**Rhizobium favelukesii fabG3 – 3-ketoacyl-(Acyl-carrier-protein) reductase NodG [W6R730]**

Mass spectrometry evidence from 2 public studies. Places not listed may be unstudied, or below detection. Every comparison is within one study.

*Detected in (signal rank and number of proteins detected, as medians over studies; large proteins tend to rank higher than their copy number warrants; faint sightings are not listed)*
• cultured cells [#170 of 3300 (1 study)]

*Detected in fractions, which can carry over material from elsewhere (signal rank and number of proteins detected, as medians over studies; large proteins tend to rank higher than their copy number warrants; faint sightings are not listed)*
• cultured cells, cytosol [#140 of 1800 (1 study)]
• cultured cells, membranes [#310 of 2800 (1 study)]
• cultured cells, culture medium [#210 of 1000 (1 study)]